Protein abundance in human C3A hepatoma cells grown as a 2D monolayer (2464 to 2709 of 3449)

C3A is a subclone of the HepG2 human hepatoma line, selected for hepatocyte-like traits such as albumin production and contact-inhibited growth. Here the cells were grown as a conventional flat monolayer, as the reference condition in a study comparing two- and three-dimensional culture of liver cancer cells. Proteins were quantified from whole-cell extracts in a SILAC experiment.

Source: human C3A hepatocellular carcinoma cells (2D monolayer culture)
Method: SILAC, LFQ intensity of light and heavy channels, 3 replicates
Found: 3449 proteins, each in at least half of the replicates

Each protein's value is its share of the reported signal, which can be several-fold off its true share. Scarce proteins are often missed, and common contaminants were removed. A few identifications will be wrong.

Calcium uniporter protein, mitochondrial (MCU) [Q8NE86]: 57 ppm; Protein unc-45 homolog A (UNC45A) [Q9H3U1]: 57 ppm; Zinc transporter SLC39A7 (SLC39A7) [Q92504]: 57 ppm, found in 2 of 3; Syntaxin-5 (STX5) [Q13190]: 57 ppm; Splicing factor 45 (RBM17) [Q96I25]: 57 ppm; Nucleoporin Nup43 (NUP43) [Q8NFH3]: 57 ppm; Mitochondrial chaperone BCS1 (BCS1L) [Q9Y276]: 57 ppm; WD repeat-containing protein 75 (WDR75) [Q8IWA0]: 57 ppm, found in 2 of 3; Protein 4.1 (EPB41) [P11171]: 57 ppm; MMS19 nucleotide excision repair protein homolog (MMS19) [Q96T76]: 57 ppm; Cyclin-dependent kinase 6 (CDK6) [Q00534]: 57 ppm; DNA excision repair protein ERCC-5 (ERCC5) [P28715]: 57 ppm, found in 2 of 3; Protein tyrosine phosphatase type IVA 2 (PTP4A2) [Q12974]: 57 ppm; General transcription factor 3C polypeptide 1 (GTF3C1) [Q12789]: 57 ppm; Complement factor B (CFB) [P00751]: 56 ppm; Transport and Golgi organization protein 1 homolog (MIA3) [Q5JRA6]: 56 ppm; 182 kDa tankyrase-1-binding protein (TNKS1BP1) [Q9C0C2]: 56 ppm; THO complex subunit 7 (THOC7) [Q6I9Y2]: 56 ppm, found in 2 of 3; ADP-ribosylation factor-like protein 2 (ARL2) [P36404]: 56 ppm, found in 2 of 3; AP-3 complex subunit sigma-1 (AP3S1) [Q92572]: 56 ppm; Protein cholesin (CHLSN) [Q9BRJ6]: 56 ppm.
Natural resistance-associated macrophage protein 2 (SLC11A2) [P49281]: 56 ppm, found in 2 of 3; 3-keto-steroid reductase/17-beta-hydroxysteroid dehydrogenase 7 (HSD17B7) [P56937]: 56 ppm; Serine palmitoyltransferase 1 (SPTLC1) [O15269]: 56 ppm; Branched-chain-amino-acid aminotransferase, cytosolic (BCAT1) [P54687]: 56 ppm; tRNA N6-adenosine threonylcarbamoyltransferase (OSGEP) [Q9NPF4]: 56 ppm; Exosome complex component RRP42 (EXOSC7) [Q15024]: 56 ppm; Proteasome assembly chaperone 2 (PSMG2) [Q969U7]: 56 ppm; Guanine nucleotide-binding protein-like 1 (GNL1) [P36915]: 56 ppm; Methylcrotonoyl-CoA carboxylase subunit alpha, mitochondrial (MCCC1) [Q96RQ3]: 56 ppm; Tumor protein D52 (TPD52) [P55327]: 56 ppm; Lipid droplet-regulating VLDL assembly factor AUP1 (AUP1) [Q9Y679]: 56 ppm; RNA polymerase II-associated protein 3 (RPAP3) [Q9H6T3]: 55 ppm; Lipolysis-stimulated lipoprotein receptor (LSR) [Q86X29]: 55 ppm; Conserved oligomeric Golgi complex subunit 2 (COG2) [Q14746]: 55 ppm; Diphosphoinositol polyphosphate phosphohydrolase 2 (NUDT4) [Q9NZJ9]: 55 ppm; D-glutamate cyclase, mitochondrial (DGLUCY) [Q7Z3D6]: 55 ppm; Selenocysteine lyase (SCLY) [Q96I15]: 55 ppm; Polypyrimidine tract-binding protein 3 (PTBP3) [O95758]: 55 ppm; Rho-associated protein kinase 1 (ROCK1) [Q13464]: 55 ppm, found in 2 of 3; N-acyl-aromatic-L-amino acid amidohydrolase (carboxylate-forming) (ACY3) [Q96HD9]: 55 ppm, found in 2 of 3; Mitochondrial intermembrane space import and assembly protein 40 (CHCHD4) [Q8N4Q1]: 55 ppm, found in 2 of 3.
17S U2 SnRNP complex component HTATSF1 (HTATSF1) [O43719]: 55 ppm; SURP and G-patch domain-containing protein 2 (SUGP2) [Q8IX01]: 55 ppm; BPTF-associated chromatin complex component 1 (BACC1) [Q8IXM2]: 55 ppm; Methylated-DNA--protein-cysteine methyltransferase (MGMT) [P16455]: 54 ppm, found in 2 of 3; Protein NipSnap homolog 3A (NIPSNAP3A) [Q9UFN0]: 54 ppm; DNA ligase 3 (LIG3) [P49916]: 54 ppm; DNA-directed RNA polymerase I subunit RPA1 (POLR1A) [O95602]: 54 ppm; Spliceosome-associated protein CWC15 homolog (CWC15) [Q9P013]: 54 ppm; Rho guanine nucleotide exchange factor 18 (ARHGEF18) [Q6ZSZ5]: 54 ppm; Calcium/calmodulin-dependent protein kinase type II subunit gamma (CAMK2G) [Q13555]: 54 ppm; Mitochondrial calcium uniporter regulator 1 (MCUR1) [Q96AQ8]: 54 ppm, found in 2 of 3; NAD-dependent malic enzyme, mitochondrial (ME2) [P23368]: 54 ppm; Myeloid-associated differentiation marker (MYADM) [Q96S97]: 54 ppm; Protein mono-ADP-ribosyltransferase PARP4 (PARP4) [Q9UKK3]: 54 ppm; E3 ubiquitin-protein ligase RING1 (RING1) [Q06587]: 54 ppm; RNA-binding protein 15 (RBM15) [Q96T37]: 54 ppm; Protein S100-A16 (S100A16) [Q96FQ6]: 54 ppm; Pre-mRNA 3'-end-processing factor FIP1 (FIP1L1) [Q6UN15]: 54 ppm; Phosphatidate cytidylyltransferase, mitochondrial (TAMM41) [Q96BW9]: 54 ppm; DnaJ homolog subfamily B member 6 (DNAJB6) [O75190]: 54 ppm, found in 2 of 3; Iron-sulfur cluster assembly factor IBA57, mitochondrial (IBA57) [Q5T440]: 54 ppm.
Glucokinase regulatory protein (GCKR) [Q14397]: 53 ppm; Conserved oligomeric Golgi complex subunit 1 (COG1) [Q8WTW3]: 53 ppm; Peptidyl-prolyl cis-trans isomerase H (PPIH) [O43447]: 53 ppm; Microtubule-actin cross-linking factor 1, isoforms 1/2/3/4/5 (MACF1) [Q9UPN3]: 53 ppm; General transcription factor 3C polypeptide 5 (GTF3C5) [Q9Y5Q8]: 53 ppm; m7GpppX diphosphatase (DCPS) [Q96C86]: 53 ppm; Voltage-gated potassium channel subunit beta-2 (KCNAB2) [Q13303]: 53 ppm, found in 2 of 3; Protein flightless-1 homolog (FLII) [Q13045]: 53 ppm; PCI domain-containing protein 2 (PCID2) [Q5JVF3]: 53 ppm; Hypoxanthine-guanine phosphoribosyltransferase (HPRT1) [P00492]: 53 ppm; Cyclin-dependent kinase 11B (CDK11B) [P21127]: 53 ppm; EKC/KEOPS complex subunit TP53RK (TP53RK) [Q96S44]: 53 ppm; Nucleolar GTP-binding protein 2 (GNL2) [Q13823]: 53 ppm; Dephospho-CoA kinase domain-containing protein (DCAKD) [Q8WVC6]: 53 ppm, found in 2 of 3; Probable RNA-binding protein 19 (RBM19) [Q9Y4C8]: 53 ppm; DNA damage-binding protein 2 (DDB2) [Q92466]: 53 ppm; Protein IWS1 homolog (IWS1) [Q96ST2]: 53 ppm; Ubiquitin-like-conjugating enzyme ATG3 (ATG3) [Q9NT62]: 53 ppm, found in 2 of 3; Adipose-secreted signaling protein (ADISSP) [Q9GZN8]: 53 ppm, found in 2 of 3; Signal recognition particle 19 kDa protein (SRP19) [P09132]: 53 ppm; Exosome complex component RRP43 (EXOSC8) [Q96B26]: 53 ppm.
U3 small nucleolar RNA-associated protein 4 homolog (UTP4) [Q969X6]: 53 ppm; Coiled-coil and C2 domain-containing protein 1A (CC2D1A) [Q6P1N0]: 53 ppm; SWI/SNF-related matrix-associated actin-dependent regulator of chromatin subfamily A member 1 (SMARCA1) [P28370]: 53 ppm; Replication factor C subunit 4 (RFC4) [P35249]: 53 ppm; Prefoldin subunit 1 (PFDN1) [O60925]: 52 ppm; V-type proton ATPase subunit D (ATP6V1D) [Q9Y5K8]: 52 ppm; Translation initiation factor eIF2B subunit epsilon (EIF2B5) [Q13144]: 52 ppm; UV excision repair protein RAD23 homolog A (RAD23A) [P54725]: 52 ppm, found in 2 of 3; Rab GDP dissociation inhibitor alpha (GDI1) [P31150]: 52 ppm; Integrin alpha-6 (ITGA6) [P23229]: 52 ppm; 1-acyl-sn-glycerol-3-phosphate acyltransferase alpha (AGPAT1) [Q99943]: 52 ppm, found in 2 of 3; Metastasis-associated protein MTA2 (MTA2) [O94776]: 52 ppm; Endoplasmic reticulum mannosyl-oligosaccharide 1,2-alpha-mannosidase (MAN1B1) [Q9UKM7]: 52 ppm; Receptor-type tyrosine-protein phosphatase eta (PTPRJ) [Q12913]: 52 ppm, found in 2 of 3; Protein AATF (AATF) [Q9NY61]: 52 ppm; CTP synthase 1 (CTPS1) [P17812]: 52 ppm; N-alpha-acetyltransferase 25, NatB auxiliary subunit (NAA25) [Q14CX7]: 52 ppm; 2-methoxy-6-polyprenyl-1,4-benzoquinol methylase, mitochondrial (COQ5) [Q5HYK3]: 52 ppm; THO complex subunit 6 (THOC6) [Q86W42]: 52 ppm; Tubulin-specific chaperone D (TBCD) [Q9BTW9]: 52 ppm; Synapse-associated protein 1 (SYAP1) [Q96A49]: 52 ppm.
Dual specificity mitogen-activated protein kinase kinase 1 (MAP2K1) [Q02750]: 52 ppm; Ribosomal RNA processing protein 1 homolog B (RRP1B) [Q14684]: 52 ppm; Zinc finger CCHC domain-containing protein 8 (ZCCHC8) [Q6NZY4]: 52 ppm; AP-1 complex subunit sigma-1A (AP1S1) [P61966]: 52 ppm; Disintegrin and metalloproteinase domain-containing protein 10 (ADAM10) [O14672]: 52 ppm; THO complex subunit 1 (THOC1) [Q96FV9]: 52 ppm; Jupiter microtubule associated homolog 1 (JPT1) [Q9UK76]: 52 ppm; Golgi integral membrane protein 4 (GOLIM4) [O00461]: 52 ppm; Formin-like protein 2 (FMNL2) [Q96PY5]: 52 ppm; Large ribosomal subunit protein mL50 (MRPL50) [Q8N5N7]: 52 ppm; Anoctamin-6 (ANO6) [Q4KMQ2]: 52 ppm; Nuclear pore complex protein Nup153 (NUP153) [P49790]: 51 ppm; Angiopoietin-like protein 8 (ANGPTL8) [Q6UXH0]: 51 ppm; DBIRD complex subunit ZNF326 (ZNF326) [Q5BKZ1]: 51 ppm; Inositol polyphosphate 1-phosphatase (INPP1) [P49441]: 51 ppm, found in 2 of 3; Elongin-A (ELOA) [Q14241]: 51 ppm; Unconventional myosin-VI (MYO6) [Q9UM54]: 51 ppm; Mitochondrial ribosome-associated GTPase 1 (MTG1) [Q9BT17]: 51 ppm; Vacuolar protein-sorting-associated protein 25 (VPS25) [Q9BRG1]: 51 ppm; Importin subunit alpha-5 (KPNA1) [P52294]: 51 ppm, found in 2 of 3; Basement membrane-specific heparan sulfate proteoglycan core protein (HSPG2) [P98160]: 51 ppm.
N-acetyl-D-glucosamine kinase (NAGK) [Q9UJ70]: 51 ppm; Dystonin (DST) [Q03001]: 51 ppm; Butyrophilin subfamily 2 member A1 (BTN2A1) [Q7KYR7]: 51 ppm, found in 2 of 3; Osteoclast-stimulating factor 1 (OSTF1) [Q92882]: 51 ppm; Protein YIPF5 (YIPF5) [Q969M3]: 50 ppm; RNA polymerase II-associated factor 1 homolog (PAF1) [Q8N7H5]: 50 ppm; Peptidyl-prolyl cis-trans isomerase-like 4 (PPIL4) [Q8WUA2]: 50 ppm; EH domain-binding protein 1 (EHBP1) [Q8NDI1]: 50 ppm; WD repeat-containing protein 82 (WDR82) [Q6UXN9]: 50 ppm; Partitioning defective 6 homolog beta (PARD6B) [Q9BYG5]: 50 ppm; Paxillin (PXN) [P49023]: 50 ppm; Deoxyuridine 5'-triphosphate nucleotidohydrolase, mitochondrial (DUT) [P33316]: 50 ppm; Exocyst complex component 2 (EXOC2) [Q96KP1]: 50 ppm; SAFB-like transcription modulator (SLTM) [Q9NWH9]: 50 ppm; Probable ATP-dependent RNA helicase DDX47 (DDX47) [Q9H0S4]: 50 ppm; Mitochondrial potassium channel (CCDC51) [Q96ER9]: 50 ppm; Oxysterol-binding protein-related protein 8 (OSBPL8) [Q9BZF1]: 50 ppm; Vitamin K-dependent protein S (PROS1) [P07225]: 49 ppm; Deoxyguanosine kinase, mitochondrial (DGUOK) [Q16854]: 49 ppm, found in 2 of 3; Nuclear receptor-binding protein (NRBP1) [Q9UHY1]: 49 ppm; Cytokine-like nuclear factor N-PAC (GLYR1) [Q49A26]: 49 ppm.
Large ribosomal subunit protein uL30m (MRPL30) [Q8TCC3]: 49 ppm; Armadillo repeat-containing protein 6 (ARMC6) [Q6NXE6]: 49 ppm; DnaJ homolog subfamily C member 7 (DNAJC7) [Q99615]: 49 ppm; Cancer-related nucleoside-triphosphatase (NTPCR) [Q9BSD7]: 49 ppm, found in 2 of 3; Charged multivesicular body protein 2b (CHMP2B) [Q9UQN3]: 49 ppm; Protein dpy-30 homolog (DPY30) [Q9C005]: 49 ppm, found in 2 of 3; Probable ATP-dependent RNA helicase DDX52 (DDX52) [Q9Y2R4]: 49 ppm; Protein NDRG3 (NDRG3) [Q9UGV2]: 49 ppm; DNA-directed RNA polymerase II subunit RPB1 (POLR2A) [P24928]: 49 ppm; Poliovirus receptor (PVR) [P15151]: 49 ppm, found in 2 of 3; Maleylacetoacetate isomerase (GSTZ1) [O43708]: 49 ppm, found in 2 of 3; Protein FMC1 homolog (FMC1) [Q96HJ9]: 49 ppm, found in 2 of 3; Zinc finger CCCH domain-containing protein 14 (ZC3H14) [Q6PJT7]: 49 ppm; E3 ubiquitin-protein ligase MARCHF5 (MARCHF5) [Q9NX47]: 49 ppm, found in 2 of 3; Melanoma inhibitory activity protein 2 (MIA2) [Q96PC5]: 49 ppm; Small subunit processome component 20 homolog (UTP20) [O75691]: 49 ppm; Serine/threonine-protein kinase 4 (STK4) [Q13043]: 49 ppm; Activator of basal transcription 1 (ABT1) [Q9ULW3]: 49 ppm; Unconventional myosin-Vc (MYO5C) [Q9NQX4]: 48 ppm, found in 2 of 3; Alanine--tRNA ligase, mitochondrial (AARS2) [Q5JTZ9]: 48 ppm; Dystrophin (DMD) [P11532]: 48 ppm, found in 2 of 3.
Ragulator complex protein LAMTOR3 (LAMTOR3) [Q9UHA4]: 48 ppm, found in 2 of 3; Band 4.1-like protein 5 (EPB41L5) [Q9HCM4]: 48 ppm; WD repeat-containing protein 11 (WDR11) [Q9BZH6]: 48 ppm; Protein MEMO1 (MEMO1) [Q9Y316]: 48 ppm; NAD-dependent protein deacylase sirtuin-5, mitochondrial (SIRT5) [Q9NXA8]: 48 ppm; Hypoxia-inducible factor 1-alpha inhibitor (HIF1AN) [Q9NWT6]: 48 ppm; NADH dehydrogenase [ubiquinone] 1 beta subcomplex subunit 2, mitochondrial (NDUFB2) [O95178]: 48 ppm, found in 2 of 3; Glucose-induced degradation protein 8 homolog (GID8) [Q9NWU2]: 48 ppm; Serine/threonine-protein phosphatase 4 regulatory subunit 3A (PPP4R3A) [Q6IN85]: 48 ppm; C4b-binding protein alpha chain (C4BPA) [P04003]: 48 ppm, found in 2 of 3; Translation initiation factor eIF2B subunit gamma (EIF2B3) [Q9NR50]: 48 ppm; Armadillo repeat-containing protein 1 (ARMC1) [Q9NVT9]: 48 ppm, found in 2 of 3; Deaminated glutathione amidase (NIT1) [Q86X76]: 48 ppm, found in 2 of 3; Protein phosphatase methylesterase 1 (PPME1) [Q9Y570]: 48 ppm; Death-associated protein kinase 3 (DAPK3) [O43293]: 48 ppm; Rhotekin (RTKN) [Q9BST9]: 48 ppm, found in 2 of 3; Gephyrin (GPHN) [Q9NQX3]: 47 ppm; Disks large-associated protein 4 (DLGAP4) [Q9Y2H0]: 47 ppm; Phosphatidylinositol 4-kinase type 2-alpha (PI4K2A) [Q9BTU6]: 47 ppm; CD2 antigen cytoplasmic tail-binding protein 2 (CD2BP2) [O95400]: 47 ppm, found in 2 of 3; Survival motor neuron protein (SMN1) [Q16637]: 47 ppm.
Calcium-binding protein 39 (CAB39) [Q9Y376]: 47 ppm, found in 2 of 3; WD repeat-containing protein 55 (WDR55) [Q9H6Y2]: 47 ppm, found in 2 of 3; Importin-4 (IPO4) [Q8TEX9]: 47 ppm; MICOS complex subunit MIC26 (APOO) [Q9BUR5]: 47 ppm, found in 2 of 3; Jupiter microtubule associated homolog 2 (JPT2) [Q9H910]: 47 ppm; General transcription factor 3C polypeptide 3 (GTF3C3) [Q9Y5Q9]: 47 ppm; ATP-dependent RNA helicase DDX50 (DDX50) [Q9BQ39]: 47 ppm; Glutamine-dependent NAD(+) synthetase (NADSYN1) [Q6IA69]: 47 ppm, found in 2 of 3; Leucine zipper protein 1 (LUZP1) [Q86V48]: 47 ppm; 4'-phosphopantetheine phosphatase (PANK4) [Q9NVE7]: 47 ppm; Zinc finger protein ZPR1 (ZPR1) [O75312]: 47 ppm; Beta-glucuronidase (GUSB) [P08236]: 47 ppm; Golgi SNAP receptor complex member 1 (GOSR1) [O95249]: 47 ppm; Survival of motor neuron-related-splicing factor 30 (SMNDC1) [O75940]: 47 ppm; Rab3 GTPase-activating protein catalytic subunit (RAB3GAP1) [Q15042]: 47 ppm; Phosphomevalonate kinase (PMVK) [Q15126]: 46 ppm; DCN1-like protein 1 (DCUN1D1) [Q96GG9]: 46 ppm, found in 2 of 3; Atypical kinase COQ8A, mitochondrial (COQ8A) [Q8NI60]: 46 ppm; U3 small nucleolar RNA-associated protein 25 homolog (UTP25) [Q68CQ4]: 46 ppm; Uncharacterized protein KIAA2013 (KIAA2013) [Q8IYS2]: 46 ppm; Cordon-bleu protein-like 1 (COBLL1) [Q53SF7]: 46 ppm, found in 2 of 3.
Heat shock 70 kDa protein 12A (HSPA12A) [O43301]: 46 ppm; Pumilio homolog 1 (PUM1) [Q14671]: 46 ppm; Programmed cell death protein 10 (PDCD10) [Q9BUL8]: 46 ppm; Double-strand-break repair protein rad21 homolog (RAD21) [O60216]: 46 ppm; Ras-related C3 botulinum toxin substrate 3 (RAC3) [P60763]: 46 ppm, found in 2 of 3; tRNA (guanine(26)-N(2))-dimethyltransferase (TRMT1) [Q9NXH9]: 46 ppm; TIP41-like protein (TIPRL) [O75663]: 46 ppm; TBC1 domain family member 4 (TBC1D4) [O60343]: 46 ppm; Exportin-7 (XPO7) [Q9UIA9]: 46 ppm; Progranulin (GRN) [P28799]: 46 ppm, found in 2 of 3; Syntaxin-3 (STX3) [Q13277]: 46 ppm, found in 2 of 3; Protein ELYS (AHCTF1) [Q8WYP5]: 46 ppm; U6 snRNA-associated Sm-like protein LSm7 (LSM7) [Q9UK45]: 46 ppm, found in 2 of 3; Methylosome subunit pICln (CLNS1A) [P54105]: 46 ppm, found in 2 of 3; ATP-binding cassette sub-family F member 2 (ABCF2) [Q9UG63]: 45 ppm; NudC domain-containing protein 2 (NUDCD2) [Q8WVJ2]: 45 ppm; Protein AAR2 homolog (AAR2) [Q9Y312]: 45 ppm; rRNA-processing protein FCF1 homolog (FCF1) [Q9Y324]: 45 ppm; EKC/KEOPS complex subunit TPRKB (TPRKB) [Q9Y3C4]: 45 ppm; NudC domain-containing protein 1 (NUDCD1) [Q96RS6]: 45 ppm; Lysine-specific demethylase 3A (KDM3A) [Q9Y4C1]: 45 ppm.
5'-AMP-activated protein kinase subunit gamma-1 (PRKAG1) [P54619]: 45 ppm, found in 2 of 3; 2-iminobutanoate/2-iminopropanoate deaminase (RIDA) [P52758]: 45 ppm, found in 2 of 3; Chitinase domain-containing protein 1 (CHID1) [Q9BWS9]: 45 ppm; Autophagy protein 5 (ATG5) [Q9H1Y0]: 45 ppm; Myelin protein zero-like protein 1 (MPZL1) [O95297]: 45 ppm; Calpain-2 catalytic subunit (CAPN2) [P17655]: 45 ppm; GTPase-activating protein and VPS9 domain-containing protein 1 (GAPVD1) [Q14C86]: 45 ppm; Pseudouridylate synthase 7 homolog (PUS7) [Q96PZ0]: 45 ppm; Complement C2 (C2) [P06681]: 44 ppm; GTPase NRas (NRAS) [P01111]: 44 ppm, found in 2 of 3; Alpha-aminoadipic semialdehyde synthase, mitochondrial (AASS) [Q9UDR5]: 44 ppm; Golgin subfamily A member 4 (GOLGA4) [Q13439]: 44 ppm, found in 2 of 3; SWI/SNF complex subunit SMARCC1 (SMARCC1) [Q92922]: 44 ppm; Transmembrane protein 11, mitochondrial (TMEM11) [P17152]: 44 ppm; Glycerol-3-phosphate phosphatase (PGP) [A6NDG6]: 44 ppm.